## Smarca5 (SWI/SNF-related matrix-associated actin-dependent regulator of chromatin subfamily A member 5), Mus musculus (entries 1 to 198 of 396)

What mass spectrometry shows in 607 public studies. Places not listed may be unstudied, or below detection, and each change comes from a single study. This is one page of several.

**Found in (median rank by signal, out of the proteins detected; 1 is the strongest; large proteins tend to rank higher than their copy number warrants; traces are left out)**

* NSC-34 cells  no. 110 of 6300 (1 study)
* MH22a cells  no. 110 of 6300 (1 study)
* activated CD4+ T cells  no. 100 of 4600 (2 studies, 89 to 110)
* lymph node T cells  no. 130 of 7000 (1 study)
* Hoxb8-FL cells  no. 90 of 2600 (1 study)
* spermatogonia  no. 150 of 5900 (2 studies, 60 to 250)
* ML-1 cells  no. 170 of 7000 (1 study)
* spermatocytes  no. 170 of 7000 (1 study)
* Th2 cells  no. 180 of 7200 (2 studies, 150 to 220)
* B16-F10 cells  no. 190 of 7400 (1 study)
* bone marrow pro/pre-B cells  no. 150 of 4200 (1 study)
* E0771 cells  no. 190 of 6000 (1 study)
* B cells  no. 190 of 6000 (3 studies, 96 to 230)
* muscle satellite cells  no. 130 of 2700 (1 study)
* spleen B cells  no. 200 of 5900 (2 studies, 190 to 210)
* colon epithelium (Mus musculus with Citrobacter rodentium)  no. 220 of 6300 (1 study)
* Th17 cells  no. 200 of 4600 (2 studies, 97 to 290)
* retinal progenitor cells  no. 200 of 4700 (1 study)
* MutuDC cells  no. 250 of 6400 (1 study)
* B16 cells  no. 250 of 5600 (1 study)
* dendritic cells  no. 79 of 560 (1 study)
* spinal cord stem cell cultures  no. 240 of 4900 (1 study)
* anterior presomitic mesoderm  no. 300 of 7500 (1 study)
* N9 microglia  no. 280 of 6300 (1 study)
* blood progenitor cells  no. 330 of 8300 (1 study)
* LLC cells  no. 270 of 5500 (1 study)
* activated B cells  no. 340 of 7800 (2 studies, 320 to 360)
* spinal cord neural stem cells  no. 290 of 5400 (1 study)
* T cells  no. 280 of 5100 (4 studies, 62 to 590)
* fibroblasts  no. 320 of 6400 (2 studies, 240 to 400)
* posterior presomitic mesoderm  no. 350 of 7400 (1 study)
* somites  no. 360 of 7500 (1 study)
* neocortex  no. 300 of 5100 (1 study)
* inhibitory forebrain neurons  no. 260 of 3800 (1 study)
* naive CD4+ T cells  no. 250 of 3500 (4 studies, 66 to 470)
* head  no. 330 of 5800 (1 study)
* gastruloids  no. 320 of 5000 (1 study)
* cytotoxic T cells  no. 370 of 6600 (5 studies, 350 to 510)
* blood basophils  no. 280 of 3700 (1 study)
* lung tumor  no. 330 of 5000 (2 studies, 100 to 560)
* KP-1 cells  no. 290 of 3600 (1 study)
* embryo head  no. 420 of 7400 (1 study)
* lineage-negative bone marrow cells  no. 310 of 4000 (1 study)
* T-cell blasts  no. 320 of 4100 (1 study)
* forebrain  no. 460 of 7600 (1 study)
* naive CD8+ T cells  no. 390 of 4700 (2 studies, 310 to 460)
* preCFU-E bone marrow progenitors  no. 380 of 4400 (1 study)
* alveolar type 2 cells  no. 360 of 3700 (1 study)
* embryonic stem cells  no. 420 of 5000 (25 studies, middle half 320 to 620)
* CD4+ T cells  no. 470 of 6100 (9 studies, middle half 390 to 640)
* preMegE bone marrow progenitors  no. 400 of 4200 (1 study)
* MEF cells  no. 440 of 5100 (1 study)
* AML cells  no. 480 of 5600 (1 study)
* Y1 cells  no. 380 of 3400 (1 study)
* thymus  no. 590 of 7900 (2 studies, 570 to 600)
* round spermatids  no. 520 of 6100 (2 studies, 160 to 880)
* CGR8 cells  no. 530 of 6000 (1 study)
* induced regulatory T cells  no. 420 of 3800 (1 study)
* tail tendon  no. 340 of 2300 (1 study)
* blastocyst  no. 460 of 4200 (5 studies, 350 to 1000)
* J774A.1 cells  no. 550 of 5900 (1 study)
* LM3 cells  no. 550 of 5800 (1 study)
* Pfa1 cells  no. 470 of 4100 (1 study)
* leukemia stem cells  no. 580 of 6100 (2 studies, 420 to 740)
* bone marrow monocytes  no. 480 of 4100 (1 study)
* Ba/F3 cells  no. 530 of 4900 (3 studies, 480 to 560)
* RAW264.7 cells  no. 540 of 5100 (4 studies, 180 to 900)
* lung neutrophils  no. 480 of 4000 (2 studies, 380 to 580)
* glomerular endothelial cells  no. 480 of 4000 (1 study)
* pluripotent stem cells  no. 640 of 7000 (1 study)
* colon epithelial cells  no. 530 of 4700 (5 studies, 320 to 2100)
* CD8+ T cells  no. 640 of 6500 (15 studies, middle half 460 to 860)
* activated splenocytes  no. 570 of 5000 (1 study)
* peritoneal mast cells  no. 550 of 4700 (1 study)
* GT1-7 cells  no. 520 of 4200 (1 study)
* lung tumor-derived cells  no. 360 of 1800 (1 study)
* cortical thymic epithelial cells  no. 460 of 2900 (1 study)
* CLU177 cells  no. 540 of 4100 (1 study)
* hematopoietic stem cells  no. 330 of 1500 (3 studies, 330 to 1100)
* preosteoclasts  no. 650 of 5600 (1 study)
* cortical neurons  no. 650 of 5500 (7 studies, 320 to 2100)
* cortical neurons (Mus musculus with West Nile virus)  no. 610 of 4800 (1 study)
* bone marrow neutrophils  no. 560 of 4000 (3 studies, 220 to 720)
* peritoneal exudate cells  no. 610 of 4700 (1 study)
* glomeruli  no. 880 of 9700 (1 study)
* gastric epithelial cells  no. 600 of 4400 (1 study)
* γδT17 cells  no. 710 of 6100 (1 study)
* forebrain excitatory neurons  no. 620 of 4700 (1 study)
* marginal zone B cells  no. 640 of 4900 (1 study)
* splenic marginal zone B cells  no. 640 of 4900 (1 study)
* primary myoblasts  no. 660 of 5000 (2 studies, 350 to 960)
* BMA3.1A7 cells  no. 700 of 5500 (1 study)
* dentate gyrus granule cell layer  no. 580 of 3700 (1 study)
* hematopoietic progenitor cells  no. 780 of 6600 (1 study)
* bone marrow inflammatory monocytes  no. 790 of 6700 (1 study)
* hepatoma cells  no. 890 of 8600 (1 study)
* KPK cells  no. 580 of 3700 (1 study)
* mesangial cells  no. 580 of 3500 (1 study)
* cortical astrocytes  no. 800 of 6500 (1 study)
* pre-B cells  no. 540 of 3000 (2 studies, 320 to 760)
* liver sinusoidal endothelial cells  no. 820 of 6500 (1 study)
* spinal cord macrophages  no. 930 of 8400 (1 study)
* natural killer cells  no. 690 of 4600 (2 studies, 380 to 1000)
* mIMCD-3 cells  no. 780 of 5100 (2 studies, 210 to 1300)
* skin fibroblasts  no. 800 of 5400 (1 study)
* fetal liver HSPCs  no. 680 of 3800 (1 study)
* dorsal root ganglion macrophages  no. 480 of 1900 (1 study)
* splenic CD4+ T cells  no. 460 of 1700 (1 study)
* NIH-3T3 cells  no. 790 of 4900 (7 studies, 310 to 930)
* kidney medullary cells  no. 740 of 4200 (1 study)
* muscle stem cells  no. 890 of 5900 (2 studies, 830 to 950)
* colon (Mus musculus with Citrobacter rodentium)  no. 810 of 4700 (1 study)
* synovial fluid cells  no. 670 of 3100 (1 study)
* diaphragm  no. 960 of 6100 (1 study)
* spleen  no. 1000 of 6600 (11 studies, middle half 700 to 1500)
* bone marrow  no. 820 of 4400 (4 studies, 510 to 1300)
* neural retina  no. 970 of 6200 (2 studies, 510 to 1400)
* Neuro-2a cells  no. 730 of 3500 (3 studies, 450 to 1200)
* RAW264.7 cells (Mus musculus with Streptococcus suis)  no. 670 of 2800 (1 study)
* lung adenocarcinoma cells  no. 950 of 5500 (1 study)
* IMG microglial cells  no. 1100 of 7700 (2 studies, 900 to 1400)
* cecal submucosal edema  no. 590 of 2100 (1 study)
* macrophages  no. 970 of 5500 (2 studies, 780 to 1200)
* embryonic fibroblasts  no. 910 of 4800 (26 studies, middle half 620 to 1300)
* LSK hematopoietic stem and progenitor cells  no. 520 of 1500 (1 study)
* MIN6 cells  no. 990 of 5600 (2 studies, 870 to 1100)
* neural progenitor cells  no. 640 of 2400 (3 studies, 560 to 1400)
* intestinal organoids  no. 900 of 4600 (3 studies, 440 to 930)
* cerebral microvessels  no. 640 of 2300 (1 study)
* neural stem cells  no. 830 of 3600 (4 studies, 440 to 1800)
* Hoxb8 progenitor cells  no. 960 of 4800 (1 study)
* kidney glomerulus  no. 1300 of 8800 (1 study)
* podocytes  no. 1000 of 5500 (2 studies, 720 to 1400)
* cortical GFP-negative cells  no. 890 of 3900 (2 studies, 760 to 1000)
* EpH4 cells  no. 600 of 1800 (1 study)
* morula  no. 570 of 1600 (3 studies, 530 to 740)
* bone marrow-derived macrophages  no. 1100 of 5600 (10 studies, middle half 620 to 1800)
* C2C12 cells  no. 1100 of 6100 (2 studies)
* splenic red pulp macrophages  no. 1100 of 6400 (1 study)
* back skin  no. 860 of 3600 (1 study)
* small cell lung cancer cells  no. 1100 of 5700 (1 study)
* immortalized macrophages  no. 860 of 3400 (2 studies, 540 to 1200)
* cortical cultures (Mus musculus with Human alphaherpesvirus 1)  no. 960 of 4100 (1 study)
* ileum  no. 1200 of 6100 (1 study)
* Hepa 1-6 cells  no. 1300 of 7800 (1 study)
* liver endothelial cells  no. 990 of 4100 (1 study)
* bEnd.3 cells  no. 1100 of 5300 (2 studies, 780 to 1500)
* microglia  no. 1200 of 6000 (9 studies, middle half 750 to 1900)
* mast cells  no. 1300 of 6600 (1 study)
* lung fibroblasts  no. 1300 of 7100 (1 study)
* alveolar macrophages  no. 1000 of 4000 (1 study)
* neuroblastoma tumor  no. 1400 of 8200 (2 studies, 670 to 2200)
* skin  no. 1200 of 5400 (2 studies, 1100 to 1300)
* tenocytes  no. 1300 of 6200 (1 study)
* Paneth cells  no. 1100 of 4600 (1 study)
* forearm bone  no. 1300 of 6400 (1 study)
* pancreatic cancer organoids  no. 1200 of 5100 (1 study)
* cortical cultures  no. 850 of 2700 (2 studies, 600 to 1100)
* calvaria  no. 1100 of 4600 (1 study)
* immortalized bone marrow-derived macrophages  no. 1100 of 4800 (4 studies, 300 to 2000)
* intestinal epithelial cells  no. 1400 of 7300 (1 study)
* pelvis  no. 1300 of 6100 (1 study)
* heart left ventricle  no. 880 of 2900 (3 studies, 790 to 1800)
* 8-cell embryo  no. 1000 of 3900 (2 studies, 880 to 1200)
* cortical projection neurons  no. 620 of 1400 (1 study)
* Paneth cells (Mus musculus with Salmonella enterica)  no. 1100 of 4600 (1 study)
* pancreatic cancer cells  no. 1400 of 7100 (1 study)
* testis  no. 1200 of 5200 (9 studies, middle half 480 to 1800)
* small intestine epithelium  no. 1100 of 4200 (2 studies, 850 to 1300)
* abscess interface (Mus musculus with Staphylococcus aureus)  no. 800 of 2200 (1 study)
* femur  no. 1300 of 6200 (1 study)
* liver-recruited macrophages  no. 1200 of 4600 (1 study)
* retina  no. 960 of 3100 (15 studies, middle half 600 to 1200)
* AML12 cells  no. 1100 of 4100 (3 studies, 410 to 1700)
* thalamus  no. 1700 of 8800 (1 study)
* glomerulus  no. 1200 of 4200 (3 studies, 790 to 3000)
* forepaw  no. 1100 of 3500 (1 study)
* cardiac outflow tract  no. 1500 of 6200 (1 study)
* osteoclasts  no. 1100 of 3400 (1 study)
* NCU10K cells  no. 1100 of 3600 (1 study)
* distal colon  no. 1500 of 6000 (1 study)
* bone marrow stromal cells  no. 550 of 800 (1 study)
* peritoneal macrophages  no. 1600 of 6800 (1 study)
* thoracic aorta  no. 1700 of 7900 (1 study)
* proximal colon  no. 1500 of 5900 (1 study)
* BV-2 cells  no. 1600 of 6200 (3 studies, 480 to 1900)
* hepatocellular carcinoma tumor  no. 660 of 1100 (1 study)
* embryo  no. 1500 of 5400 (2 studies, 400 to 2500)
* intestinal crypt (Paneth cell-enriched)  no. 630 of 1000 (1 study)
* cultured microglia  no. 1700 of 7000 (1 study)
* ovary  no. 1700 of 6900 (2 studies, 700 to 2700)
* bone marrow-derived dendritic cells  no. 1100 of 2900 (2 studies, 960 to 1200)
* hippocampal neurons  no. 1900 of 8000 (1 study)
* blood myeloid cells  no. 1600 of 6000 (1 study)
* Pfa1 embryonic fibroblasts  no. 920 of 1900 (1 study)
* mammary tumor cells  no. 1100 of 2800 (2 studies, 870 to 1300)
* paw skin  no. 1800 of 6900 (2 studies, 1700 to 1800)
* small intestine  no. 1700 of 6000 (2 studies, 1200 to 2100)